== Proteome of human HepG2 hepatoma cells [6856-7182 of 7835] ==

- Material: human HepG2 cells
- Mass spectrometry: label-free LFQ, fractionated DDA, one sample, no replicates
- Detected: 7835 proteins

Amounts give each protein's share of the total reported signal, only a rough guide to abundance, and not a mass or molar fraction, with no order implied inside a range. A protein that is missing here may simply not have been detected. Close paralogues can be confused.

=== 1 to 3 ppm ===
{"Gene": "AADAT", "Protein": "Kynurenine/alpha-aminoadipate aminotransferase, mitochondrial"}
{"Gene": "ACOT11", "Protein": "Acyl-coenzyme A thioesterase 11"}
{"Gene": "ACTR3B", "Protein": "Actin-related protein 3B"}
{"Gene": "ADGRE5", "Protein": "Adhesion G protein-coupled receptor E5"}
{"Gene": "AGPAT2", "Protein": "1-acyl-sn-glycerol-3-phosphate acyltransferase beta"}
{"Gene": "AGTPBP1", "Protein": "Cytosolic carboxypeptidase 1"}
{"Gene": "AMN1", "Protein": "Protein AMN1 homolog"}
{"Gene": "ANGEL1", "Protein": "Protein angel homolog 1"}
{"Gene": "ANKRD49", "Protein": "Ankyrin repeat domain-containing protein 49"}
{"Gene": "ARG1", "Protein": "Arginase-1"}
{"Gene": "ARHGAP32", "Protein": "Rho GTPase-activating protein 32"}
{"Gene": "ARL6", "Protein": "ADP-ribosylation factor-like protein 6"}
{"Gene": "ARMC5", "Protein": "Armadillo repeat-containing protein 5"}
{"Gene": "ASB9", "Protein": "Ankyrin repeat and SOCS box protein 9"}
{"Gene": "ATP11B", "Protein": "Phospholipid-transporting ATPase IF"}
{"Gene": "ATP23", "Protein": "Mitochondrial inner membrane protease ATP23 homolog"}
{"Gene": "ATP2B2", "Protein": "Plasma membrane calcium-transporting ATPase 2"}
{"Gene": "AZI2", "Protein": "5-azacytidine-induced protein 2"}
{"Gene": "B3GNT2", "Protein": "N-acetyllactosaminide beta-1,3-N-acetylglucosaminyltransferase 2"}
{"Gene": "B4DN23", "Protein": "Atypical kinase COQ8A, mitochondrial"}
{"Gene": "B4DXL9", "Protein": "cDNA FLJ53677, highly similar to Drebrin-like protein"}
{"Gene": "B4DYS2", "Protein": "cDNA FLJ53246, moderately similar to Zinc finger protein 451"}
{"Gene": "B4GALT2", "Protein": "Beta-1,4-galactosyltransferase 2"}
{"Gene": "B7Z582", "Protein": "Annexin"}
{"Gene": "B7Z6I3", "Protein": "DNA ligase"}
{"Gene": "BCL2L12", "Protein": "Bcl-2-like protein 12"}
{"Gene": "BCL7C", "Protein": "B-cell CLL/lymphoma 7 protein family member C"}
{"Gene": "BCORL1", "Protein": "BCL-6 corepressor-like protein 1"}
{"Gene": "BIN3", "Protein": "Bridging integrator 3"}
{"Gene": "BIRC5", "Protein": "Baculoviral IAP repeat-containing protein 5"}
{"Gene": "BLTP2", "Protein": "Bridge-like lipid transfer protein family member 2"}
{"Gene": "BMPR1A", "Protein": "Bone morphogenetic protein receptor type-1A"}
{"Gene": "BNIP2", "Protein": "BCL2/adenovirus E1B 19 kDa protein-interacting protein 2"}
{"Gene": "BRMS1", "Protein": "Breast cancer metastasis-suppressor 1"}
{"Gene": "BRWD1", "Protein": "Bromodomain and WD repeat-containing protein 1"}
{"Gene": "C1orf43", "Protein": "Protein C1orf43"}
{"Gene": "C2CD2L", "Protein": "Phospholipid transfer protein C2CD2L"}
{"Gene": "C2orf68", "Protein": "UPF0561 protein C2orf68"}
{"Gene": "CALCOCO1", "Protein": "Calcium-binding and coiled-coil domain-containing protein 1"}
{"Gene": "CALML3", "Protein": "Calmodulin-like protein 3"}
{"Gene": "CAMKK2", "Protein": "Calcium/calmodulin-dependent protein kinase kinase 2"}
{"Gene": "CARMIL2", "Protein": "Capping protein, Arp2/3 and myosin-I linker protein 2"}
{"Gene": "CARS1", "Protein": "Cysteine--tRNA ligase, cytoplasmic"}
{"Gene": "CBLB", "Protein": "E3 ubiquitin-protein ligase CBL-B"}
{"Gene": "CCNDBP1", "Protein": "Cyclin-D1-binding protein 1"}
{"Gene": "CD14", "Protein": "Monocyte differentiation antigen CD14"}
{"Gene": "CDCA5", "Protein": "Sororin"}
{"Gene": "CDIN1", "Protein": "CDAN1-interacting nuclease 1"}
{"Gene": "CDK5RAP2", "Protein": "CDK5 regulatory subunit-associated protein 2"}
{"Gene": "CENPF", "Protein": "Centromere protein F"}
{"Gene": "CENPO", "Protein": "Centromere protein O"}
{"Gene": "CENPQ", "Protein": "Centromere protein Q"}
{"Gene": "CENPS", "Protein": "Centromere protein S"}
{"Gene": "CENPX", "Protein": "Centromere protein X"}
{"Gene": "CEP135", "Protein": "Centrosomal protein of 135 kDa"}
{"Gene": "CEP350", "Protein": "Centrosome-associated protein 350"}
{"Gene": "CFAP410", "Protein": "Cilia- and flagella-associated protein 410"}
{"Gene": "CFAP97", "Protein": "Cilia- and flagella-associated protein 97"}
{"Gene": "CHST12", "Protein": "Carbohydrate sulfotransferase 12"}
{"Gene": "CHSY1", "Protein": "Chondroitin sulfate synthase 1"}
{"Gene": "CLCN2", "Protein": "Chloride channel protein 2"}
{"Gene": "CLDND1", "Protein": "Claudin domain-containing protein 1"}
{"Gene": "CLK2", "Protein": "Dual specificity protein kinase CLK2"}
{"Gene": "CLP1", "Protein": "Polyribonucleotide 5'-hydroxyl-kinase Clp1"}
{"Gene": "CNNM1", "Protein": "Metal transporter CNNM1"}
{"Gene": "CNOT6", "Protein": "CCR4-NOT transcription complex subunit 6"}
{"Gene": "COCH", "Protein": "Cochlin"}
{"Gene": "COL9A3", "Protein": "Collagen alpha-3(IX) chain"}
{"Gene": "CPEB2", "Protein": "Cytoplasmic polyadenylation element-binding protein 2"}
{"Gene": "CREG1", "Protein": "Protein CREG1"}
{"Gene": "CRTC3", "Protein": "CREB-regulated transcription coactivator 3"}
{"Gene": "CRYM", "Protein": "Ketimine reductase mu-crystallin"}
{"Gene": "CSGALNACT2", "Protein": "Chondroitin sulfate N-acetylgalactosaminyltransferase 2"}
{"Gene": "CSNK1G1", "Protein": "Casein kinase I isoform gamma-1"}
{"Gene": "CTDSPL", "Protein": "CTD small phosphatase-like protein"}
{"Gene": "CXorf38", "Protein": "Uncharacterized protein CXorf38"}
{"Gene": "DAB2", "Protein": "Disabled homolog 2"}
{"Gene": "DCAF12", "Protein": "DDB1- and CUL4-associated factor 12"}
{"Gene": "DCAF6", "Protein": "DDB1- and CUL4-associated factor 6"}
{"Gene": "DCBLD1", "Protein": "Discoidin, CUB and LCCL domain-containing protein 1"}
{"Gene": "DCTN5", "Protein": "Dynactin subunit 5"}
{"Gene": "DESI2", "Protein": "Deubiquitinase DESI2"}
{"Gene": "DMXL2", "Protein": "DmX-like protein 2"}
{"Gene": "DNAJB9", "Protein": "DnaJ homolog subfamily B member 9"}
{"Gene": "DNAJC30", "Protein": "DnaJ homolog subfamily C member 30, mitochondrial"}
{"Gene": "DOCK2", "Protein": "Dedicator of cytokinesis protein 2"}
{"Gene": "DPH3", "Protein": "Diphthamide biosynthesis protein 3"}
{"Gene": "DTWD2", "Protein": "tRNA-uridine aminocarboxypropyltransferase 2"}
{"Gene": "ECT2", "Protein": "Protein ECT2"}
{"Gene": "EEF1AKMT2", "Protein": "EEF1A lysine methyltransferase 2"}
{"Gene": "EFCAB14", "Protein": "EF-hand calcium-binding domain-containing protein 14"}
{"Gene": "EFNB1", "Protein": "Ephrin-B1"}
{"Gene": "EPC2", "Protein": "Enhancer of polycomb homolog 2"}
{"Gene": "ERO1B", "Protein": "ERO1-like protein beta"}
{"Gene": "ESPL1", "Protein": "Separin"}
{"Gene": "ESS2", "Protein": "Splicing factor ESS-2 homolog"}
{"Gene": "FAM171A2", "Protein": "Protein FAM171A2"}
{"Gene": "FAM193A", "Protein": "Protein FAM193A"}
{"Gene": "FAM210B", "Protein": "Protein FAM210B, mitochondrial"}
{"Gene": "FAM76A", "Protein": "Protein FAM76A"}
{"Gene": "FAM83D", "Protein": "Protein FAM83D"}
{"Gene": "FBRSL1", "Protein": "Fibrosin-1-like protein"}
{"Gene": "FGD3", "Protein": "FYVE, RhoGEF and PH domain-containing protein 3"}
{"Gene": "FGFR1", "Protein": "Fibroblast growth factor receptor 1"}
{"Gene": "FHIP2B", "Protein": "FHF complex subunit HOOK-interacting protein 2B"}
{"Gene": "FIGNL1", "Protein": "Fidgetin-like protein 1"}
{"Gene": "FOSL1", "Protein": "Fos-related antigen 1"}
{"Gene": "FOSL2", "Protein": "Fos-related antigen 2"}
{"Gene": "FOXRED2", "Protein": "FAD-dependent oxidoreductase domain-containing protein 2"}
{"Gene": "FPGS", "Protein": "Folylpolyglutamate synthase, mitochondrial"}
{"Gene": "GID4", "Protein": "Glucose-induced degradation protein 4 homolog"}
{"Gene": "GK5", "Protein": "Glycerol kinase 5"}
{"Gene": "GKAP1", "Protein": "G kinase-anchoring protein 1"}
{"Gene": "GLRX2", "Protein": "Glutaredoxin-2, mitochondrial"}
{"Gene": "GON4L", "Protein": "GON-4-like protein"}
{"Gene": "GPATCH3", "Protein": "G patch domain-containing protein 3"}
{"Gene": "GPCPD1", "Protein": "Glycerophosphocholine phosphodiesterase GPCPD1"}
{"Gene": "GPR108", "Protein": "Protein GPR108"}
{"Gene": "GRAMD4", "Protein": "GRAM domain-containing protein 4"}
{"Gene": "GRB10", "Protein": "Growth factor receptor-bound protein 10"}
{"Gene": "HDAC10", "Protein": "Polyamine deacetylase HDAC10"}
{"Gene": "HDAC5", "Protein": "Histone deacetylase 5"}
{"Gene": "HEMK2", "Protein": "Methyltransferase HEMK2"}
{"Gene": "HES1", "Protein": "Transcription factor HES-1"}
{"Gene": "HGSNAT", "Protein": "Heparan-alpha-glucosaminide N-acetyltransferase"}
{"Gene": "HID1", "Protein": "Protein HID1"}
{"Gene": "HMGCR", "Protein": "3-hydroxy-3-methylglutaryl-coenzyme A reductase"}
{"Gene": "HMGN5", "Protein": "High mobility group nucleosome-binding domain-containing protein 5"}
{"Gene": "HRMT1L2", "Protein": "type I protein arginine methyltransferase"}
{"Gene": "IFFO1", "Protein": "Non-homologous end joining factor IFFO1"}
{"Gene": "IFT20", "Protein": "Intraflagellar transport protein 20 homolog"}
{"Gene": "IL13RA1", "Protein": "Interleukin-13 receptor subunit alpha-1"}
{"Gene": "ING3", "Protein": "Inhibitor of growth protein 3"}
{"Gene": "IQGAP3", "Protein": "Ras GTPase-activating-like protein IQGAP3"}
{"Gene": "IRF9", "Protein": "Interferon regulatory factor 9"}
{"Gene": "ITPRIPL2", "Protein": "Inositol 1,4,5-trisphosphate receptor-interacting protein-like 2"}
{"Gene": "JADE1", "Protein": "Protein Jade-1"}
{"Gene": "KBTBD2", "Protein": "Kelch repeat and BTB domain-containing protein 2"}
{"Gene": "KIF20A", "Protein": "Kinesin-like protein KIF20A"}
{"Gene": "KLF12", "Protein": "Krueppel-like factor 12"}
{"Gene": "KLHDC10", "Protein": "Kelch domain-containing protein 10"}
{"Gene": "KLHL22", "Protein": "Kelch-like protein 22"}
{"Gene": "KNSTRN", "Protein": "Small kinetochore-associated protein"}
{"Gene": "L1RE1", "Protein": "LINE-1 retrotransposable element ORF1 protein"}
{"Gene": "LCOR", "Protein": "Ligand-dependent corepressor"}
{"Gene": "LIAS", "Protein": "Lipoyl synthase, mitochondrial"}
{"Gene": "LIN54", "Protein": "Protein lin-54 homolog"}
{"Gene": "LIPT2", "Protein": "Octanoyl-[acyl-carrier-protein]:protein N-octanoyltransferase LIPT2, mitochondrial"}
{"Gene": "LRP6", "Protein": "Low-density lipoprotein receptor-related protein 6"}
{"Gene": "MAP4K2", "Protein": "Mitogen-activated protein kinase kinase kinase kinase 2"}
{"Gene": "MAPKAP1", "Protein": "Target of rapamycin complex 2 subunit MAPKAP1"}
{"Gene": "MAST3", "Protein": "Microtubule-associated serine/threonine-protein kinase 3"}
{"Gene": "MBD4", "Protein": "Methyl-CpG-binding domain protein 4"}
{"Gene": "MBIP", "Protein": "MAP3K12-binding inhibitory protein 1"}
{"Gene": "MBLAC1", "Protein": "Metallo-beta-lactamase domain-containing protein 1"}
{"Gene": "MBTD1", "Protein": "MBT domain-containing protein 1"}
{"Gene": "MDK", "Protein": "Midkine"}
{"Gene": "MED13L", "Protein": "Mediator of RNA polymerase II transcription subunit 13-like"}
{"Gene": "MED7", "Protein": "Mediator of RNA polymerase II transcription subunit 7"}
{"Gene": "MEF2B", "Protein": "Myocyte-specific enhancer factor 2B"}
{"Gene": "MEST", "Protein": "Mesoderm-specific transcript homolog protein"}
{"Gene": "METTL21A", "Protein": "Protein N-lysine methyltransferase METTL21A"}
{"Gene": "MEX3C", "Protein": "RNA-binding E3 ubiquitin-protein ligase MEX3C"}
{"Gene": "MFHAS1", "Protein": "Malignant fibrous histiocytoma-amplified sequence 1"}
{"Gene": "MFSD5", "Protein": "Molybdate-anion transporter"}
{"Gene": "MINDY2", "Protein": "Ubiquitin carboxyl-terminal hydrolase MINDY-2"}
{"Gene": "MINK1", "Protein": "Misshapen-like kinase 1"}
{"Gene": "MLLT10", "Protein": "Protein AF-10"}
{"Gene": "MMACHC", "Protein": "Cyanocobalamin reductase / alkylcobalamin dealkylase"}
{"Gene": "MPZL2", "Protein": "Myelin protein zero-like protein 2"}
{"Gene": "MSL3/MSL3B", "Protein": "MSL complex subunit 3"}
{"Gene": "MTARC2", "Protein": "Mitochondrial amidoxime reducing component 2"}
{"Gene": "MTCL1", "Protein": "Microtubule cross-linking factor 1"}
{"Gene": "N4BP2L1", "Protein": "NEDD4-binding protein 2-like 1"}
{"Gene": "NAA40", "Protein": "N-alpha-acetyltransferase 40"}
{"Gene": "NCAPH2", "Protein": "Condensin-2 complex subunit H2"}
{"Gene": "NDC80", "Protein": "Kinetochore protein NDC80 homolog"}
{"Gene": "NECTIN1", "Protein": "Nectin-1"}
{"Gene": "NEIL2", "Protein": "Endonuclease 8-like 2"}
{"Gene": "NEK4", "Protein": "Serine/threonine-protein kinase Nek4"}
{"Gene": "NF1", "Protein": "Neurofibromin"}
{"Gene": "NSD3", "Protein": "Histone-lysine N-methyltransferase NSD3"}
{"Gene": "P2RX4", "Protein": "P2X purinoceptor 4"}
{"Gene": "PAQR7", "Protein": "Membrane progestin receptor alpha"}
{"Gene": "PARD6G", "Protein": "Partitioning defective 6 homolog gamma"}
{"Gene": "PCBP2", "Protein": "Poly(rC) binding protein 2"}
{"Gene": "PCSK6", "Protein": "Proprotein convertase subtilisin/kexin type 6"}
{"Gene": "PDCD7", "Protein": "Programmed cell death protein 7"}
{"Gene": "PDE8A", "Protein": "High affinity cAMP-specific and IBMX-insensitive 3',5'-cyclic phosphodiesterase 8A"}
{"Gene": "Pe7Fe14", "Protein": "non-specific protein-tyrosine kinase"}
{"Gene": "PER1", "Protein": "Period circadian protein homolog 1"}
{"Gene": "PEX6", "Protein": "Peroxisomal ATPase PEX6"}
{"Gene": "PGM2L1", "Protein": "Glucose 1,6-bisphosphate synthase"}
{"Gene": "PHLDA2", "Protein": "Pleckstrin homology-like domain family A member 2"}
{"Gene": "PHLDA3", "Protein": "Pleckstrin homology-like domain family A member 3"}
{"Gene": "PHLDB3", "Protein": "Pleckstrin homology-like domain family B member 3"}
{"Gene": "PHLPP1", "Protein": "PH domain leucine-rich repeat-containing protein phosphatase 1"}
{"Gene": "PIAS4", "Protein": "E3 SUMO-protein ligase PIAS4"}
{"Gene": "PIGH", "Protein": "Phosphatidylinositol N-acetylglucosaminyltransferase subunit H"}
{"Gene": "PIK3R2", "Protein": "Phosphatidylinositol 3-kinase regulatory subunit beta"}
{"Gene": "PITX1", "Protein": "Pituitary homeobox 1"}
{"Gene": "PKIG", "Protein": "cAMP-dependent protein kinase inhibitor gamma"}
{"Gene": "PLD6", "Protein": "Mitochondrial cardiolipin hydrolase"}
{"Gene": "PLEKHJ1", "Protein": "Pleckstrin homology domain-containing family J member 1"}
{"Gene": "PLK1", "Protein": "Serine/threonine-protein kinase PLK1"}
{"Gene": "PODXL2", "Protein": "Podocalyxin-like protein 2"}
{"Gene": "POMGNT1", "Protein": "Protein O-linked-mannose beta-1,2-N-acetylglucosaminyltransferase 1"}
{"Gene": "POMT1", "Protein": "Protein O-mannosyl-transferase 1"}
{"Gene": "PPM1L", "Protein": "Protein phosphatase 1L"}
{"Gene": "PRAME", "Protein": "Melanoma antigen preferentially expressed in tumors"}
{"Gene": "PRDM15", "Protein": "PR domain zinc finger protein 15"}
{"Gene": "PRKD3", "Protein": "Serine/threonine-protein kinase D3"}
{"Gene": "PRR14L", "Protein": "Protein PRR14L"}
{"Gene": "PTPRS", "Protein": "Receptor-type tyrosine-protein phosphatase S"}
{"Gene": "Q86T04", "Protein": "Full-length cDNA clone CS0DJ014YO21 of T cells (Jurkat cell line) of Homo sapiens (human)"}
{"Gene": "R3HCC1L", "Protein": "Coiled-coil domain-containing protein R3HCC1L"}
{"Gene": "R3HDM2", "Protein": "R3H domain-containing protein 2"}
{"Gene": "RAB28", "Protein": "Ras-related protein Rab-28"}
{"Gene": "RAB3IP", "Protein": "Rab-3A-interacting protein"}
{"Gene": "RAD18", "Protein": "E3 ubiquitin-protein ligase RAD18"}
{"Gene": "RAPGEF2", "Protein": "Rap guanine nucleotide exchange factor 2"}
{"Gene": "RBIS", "Protein": "Ribosomal biogenesis factor"}
{"Gene": "RBM18", "Protein": "Probable RNA-binding protein 18"}
{"Gene": "RC3H2", "Protein": "Roquin-2"}
{"Gene": "RFXANK", "Protein": "DNA-binding protein RFXANK"}
{"Gene": "RGP1", "Protein": "RAB6A-GEF complex partner protein 2"}
{"Gene": "RHBDD1", "Protein": "Rhomboid-related protein 4"}
{"Gene": "RHBDF1", "Protein": "Inactive rhomboid protein 1"}
{"Gene": "RLF", "Protein": "Zinc finger protein Rlf"}
{"Gene": "RNF41", "Protein": "E3 ubiquitin-protein ligase NRDP1"}
{"Gene": "RPLP1", "Protein": "Large ribosomal subunit protein P1"}
{"Gene": "RWDD2A", "Protein": "RWD domain-containing protein 2A"}
{"Gene": "RWDD3", "Protein": "RWD domain-containing protein 3"}
{"Gene": "SCAPER", "Protein": "S phase cyclin A-associated protein in the endoplasmic reticulum"}
{"Gene": "SCN9A", "Protein": "Sodium channel protein type 9 subunit alpha"}
{"Gene": "SCRN3", "Protein": "Secernin-3"}
{"Gene": "SDHAF1", "Protein": "Succinate dehydrogenase assembly factor 1, mitochondrial"}
{"Gene": "SEC61A2", "Protein": "Protein transport protein Sec61 subunit alpha isoform 2"}
{"Gene": "SEC61G", "Protein": "Protein transport protein Sec61 subunit gamma"}
{"Gene": "SELENOK", "Protein": "Selenoprotein K"}
{"Gene": "SENP5", "Protein": "Sentrin-specific protease 5"}
{"Gene": "SERAC1", "Protein": "Protein SERAC1"}
{"Gene": "SERGEF", "Protein": "Secretion-regulating guanine nucleotide exchange factor"}
{"Gene": "SERPING1", "Protein": "Plasma protease C1 inhibitor"}
{"Gene": "SETD1B", "Protein": "Histone-lysine N-methyltransferase SETD1B"}
{"Gene": "SGK3", "Protein": "Serine/threonine-protein kinase Sgk3"}
{"Gene": "SHF", "Protein": "SHF protein"}
{"Gene": "SHPRH", "Protein": "E3 ubiquitin-protein ligase SHPRH"}
{"Gene": "SHQ1", "Protein": "Protein SHQ1 homolog"}
{"Gene": "SLC15A4", "Protein": "Solute carrier family 15 member 4"}
{"Gene": "SLC18B1", "Protein": "MFS-type transporter SLC18B1"}
{"Gene": "SLC2A4", "Protein": "Solute carrier family 2, facilitated glucose transporter member 4"}
{"Gene": "SLC35D2", "Protein": "Nucleotide sugar transporter SLC35D2"}
{"Gene": "SLC35F2", "Protein": "Solute carrier family 35 member F2"}
{"Gene": "SLC5A9", "Protein": "Sodium/glucose cotransporter 4"}
{"Gene": "SLC9A8", "Protein": "Sodium/hydrogen exchanger 8"}
{"Gene": "SLCO4C1", "Protein": "Solute carrier organic anion transporter family member 4C1"}
{"Gene": "SMIM8", "Protein": "Small integral membrane protein 8"}
{"Gene": "SMYD4", "Protein": "Protein-lysine N-methyltransferase SMYD4"}
{"Gene": "SNAPC1", "Protein": "snRNA-activating protein complex subunit 1"}
{"Gene": "SNAPC4", "Protein": "snRNA-activating protein complex subunit 4"}
{"Gene": "SNX13", "Protein": "Sorting nexin-13"}
{"Gene": "SNX14", "Protein": "Sorting nexin-14"}
{"Gene": "SP110", "Protein": "Sp110 nuclear body protein"}
{"Gene": "SPATA33", "Protein": "Spermatogenesis-associated protein 33"}
{"Gene": "SPDL1", "Protein": "Protein Spindly"}
{"Gene": "SPOP", "Protein": "Speckle-type POZ protein"}
{"Gene": "SRR", "Protein": "Serine racemase"}
{"Gene": "ST6GALNAC4", "Protein": "alpha-N-acetylneuraminyl-2,3-beta-galactosyl-1,3-N-acetylgalactosaminide6-alpha-sialyltransferase"}
{"Gene": "STEAP2", "Protein": "Metalloreductase STEAP2"}
{"Gene": "SULF2", "Protein": "Extracellular sulfatase Sulf-2"}
{"Gene": "SUPT20H", "Protein": "Transcription factor SPT20 homolog"}
{"Gene": "SUPT3H", "Protein": "Transcription initiation protein SPT3 homolog"}
{"Gene": "SVIP", "Protein": "Small VCP/p97-interacting protein"}
{"Gene": "SYCP1", "Protein": "Synaptonemal complex protein 1"}
{"Gene": "TAF12", "Protein": "Transcription initiation factor TFIID subunit 12"}
{"Gene": "TANC1", "Protein": "Protein TANC1"}
{"Gene": "TATDN2", "Protein": "3'-5' RNA nuclease TATDN2"}
{"Gene": "TBC1D7", "Protein": "TBC1 domain family member 7"}
{"Gene": "THEM4", "Protein": "Acyl-coenzyme A thioesterase THEM4"}
{"Gene": "TIPIN", "Protein": "TIMELESS-interacting protein"}
{"Gene": "TMEM168", "Protein": "Transmembrane protein 168"}
{"Gene": "TMEM35B", "Protein": "Transmembrane protein 35B"}
{"Gene": "TMEM62", "Protein": "Transmembrane protein 62"}
{"Gene": "TMEM94", "Protein": "Transmembrane protein 94"}
{"Gene": "TNFAIP8L3", "Protein": "Tumor necrosis factor alpha-induced protein 8-like protein 3"}
{"Gene": "TNFSF9", "Protein": "Tumor necrosis factor ligand superfamily member 9"}
{"Gene": "TNIP2", "Protein": "TNFAIP3-interacting protein 2"}
{"Gene": "TPRN", "Protein": "Taperin"}
{"Gene": "TRAFD1", "Protein": "TRAF-type zinc finger domain-containing protein 1"}
{"Gene": "TRIM38", "Protein": "E3 ubiquitin-protein ligase TRIM38"}
{"Gene": "TRNAU1AP", "Protein": "tRNA selenocysteine 1-associated protein 1"}
{"Gene": "TRPM7", "Protein": "Transient receptor potential cation channel subfamily M member 7"}
{"Gene": "TSPAN33", "Protein": "Tetraspanin-33"}
{"Gene": "TTC21B", "Protein": "Tetratricopeptide repeat protein 21B"}
{"Gene": "TUBB8", "Protein": "Tubulin beta-8 chain"}
{"Gene": "TUBGCP5", "Protein": "Gamma-tubulin complex component 5"}
{"Gene": "TUBGCP6", "Protein": "Gamma-tubulin complex component 6"}
{"Gene": "U77", "Protein": "Helicase"}
{"Gene": "UBE2E1", "Protein": "Ubiquitin-conjugating enzyme E2 E1"}
{"Gene": "UBE2E3", "Protein": "Ubiquitin-conjugating enzyme E2 E3"}
{"Gene": "UGCG", "Protein": "Ceramide glucosyltransferase"}
{"Gene": "UMAD1", "Protein": "UBAP1-MVB12-associated (UMA)-domain containing protein 1"}
{"Gene": "UNC119", "Protein": "Protein unc-119 homolog A"}
{"Gene": "USP27X", "Protein": "Ubiquitin carboxyl-terminal hydrolase 27"}
{"Gene": "UVRAG", "Protein": "UV radiation resistance-associated gene protein"}
{"Gene": "VPS54", "Protein": "Vacuolar protein sorting-associated protein 54"}
{"Gene": "WNK4", "Protein": "Serine/threonine-protein kinase WNK4"}
{"Gene": "WWP1", "Protein": "NEDD4-like E3 ubiquitin-protein ligase WWP1"}
{"Gene": "YIPF2", "Protein": "Protein YIPF2"}
{"Gene": "ZBTB40", "Protein": "Zinc finger and BTB domain-containing protein 40"}
{"Gene": "ZC2HC1A", "Protein": "Zinc finger C2HC domain-containing protein 1A"}
{"Gene": "ZC3H12A", "Protein": "Endoribonuclease ZC3H12A"}
{"Gene": "ZCCHC4", "Protein": "rRNA N(6)-adenosine-methyltransferase ZCCHC4"}
{"Gene": "ZDHHC20", "Protein": "Palmitoyltransferase ZDHHC20"}
{"Gene": "ZFYVE9", "Protein": "Zinc finger FYVE domain-containing protein 9"}
{"Gene": "ZHX3", "Protein": "Zinc fingers and homeoboxes protein 3"}
{"Gene": "ZMAT3", "Protein": "Zinc finger matrin-type protein 3"}
{"Gene": "ZNF106", "Protein": "Zinc finger protein 106"}
{"Gene": "ZNF189", "Protein": "Zinc finger protein 189"}
{"Gene": "ZNF33B", "Protein": "Zinc finger protein 33B"}
{"Gene": "ZNF503", "Protein": "Zinc finger protein 503"}
{"Gene": "ZNF597", "Protein": "Zinc finger protein 597"}
{"Gene": "ZNF609", "Protein": "Zinc finger protein 609"}
{"Gene": "ZNF652", "Protein": "Zinc finger protein 652"}
{"Gene": "ZNG1A", "Protein": "Zinc-regulated GTPase metalloprotein activator 1A"}
{"Gene": "ZRSR2/ZRSR2P1", "Protein": "U2 small nuclear ribonucleoprotein auxiliary factor 35 kDa subunit-related protein 2"}